# Os01g0933900, glutathione transferase in Oryza sativa

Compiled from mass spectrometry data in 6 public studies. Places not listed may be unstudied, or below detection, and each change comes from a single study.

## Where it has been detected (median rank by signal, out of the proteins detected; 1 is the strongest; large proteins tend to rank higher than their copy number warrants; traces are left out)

leaf	#910 of 7500 (3 studies, 680 to 3900)
cultured cells	#580 of 1900 (1 study)
shoot (Oryza sativa with Rhizoctonia solani)	#1300 of 4300 (1 study)
shoot	#1300 of 4300 (1 study)
seedling	#1500 of 4200 (1 study)
seed	#4000 of 6000 (1 study)